**bsdC Phenolic acid decarboxylase in Bacillus subtilis [P94405]**

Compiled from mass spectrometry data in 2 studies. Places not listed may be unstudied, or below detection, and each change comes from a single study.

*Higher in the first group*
3% ethanol (60 min) vs untreated, in stressosome deletion strain [Bacillus subtilis PY79 cells with clean deletion of rsbRA-rsbS and all other stressosome components]: quantified only in Deletion ethanol (n=3)
20 h vs 8 h of biofilm growth [pellicle biofilm of Bacillus subtilis NCIB 3610]: 11-fold (n=3)
32 h vs 8 h of biofilm growth [pellicle biofilm of Bacillus subtilis NCIB 3610]: 10-fold (n=3)